== Annexin (ANXA1) in Canis lupus ==

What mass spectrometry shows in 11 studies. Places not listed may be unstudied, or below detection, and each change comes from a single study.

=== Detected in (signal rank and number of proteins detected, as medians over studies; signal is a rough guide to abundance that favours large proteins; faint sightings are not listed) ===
• SI-6 cells (Canis lupus familiaris with Influenza A virus); no. 2 of 1300 (1 study)
• endothelial colony-forming cells; no. 11 of 7200 (1 study)
• MDCK cells (Canis lupus familiaris with Influenza A virus); no. 8 of 1300 (1 study)
• mammary tumor; no. 64 of 2000 (1 study)
• mammary gland stroma; no. 58 of 160 (1 study)

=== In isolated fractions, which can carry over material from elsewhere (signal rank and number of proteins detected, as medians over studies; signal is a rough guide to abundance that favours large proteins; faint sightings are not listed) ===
• dog uterine stromal cells, extracellular vesicles; no. 22 of 2200 (1 study)
• MDCK cells, extracellular vesicles; no. 28 of 680 (2 studies, 13 to 43)
• adipose-derived mesenchymal stem cells, culture medium; no. 100 of 580 (2 studies, 47 to 160)
• cerebrospinal fluid, extracellular vesicles; no. 200 of 1300 (1 study)
• jejunum, mucus; no. 840 of 3500 (1 study)
• duodenum, mucus; no. 920 of 3300 (1 study)

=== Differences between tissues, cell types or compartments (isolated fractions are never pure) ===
• pooled cerebrospinal fluid from dogs; SEC fraction 3 (EV-enriched) vs intact CSF: 330× higher (n=3)
• pooled cerebrospinal fluid from dogs; SEC fraction 3 vs SEC fraction 5: 190× higher (n=3)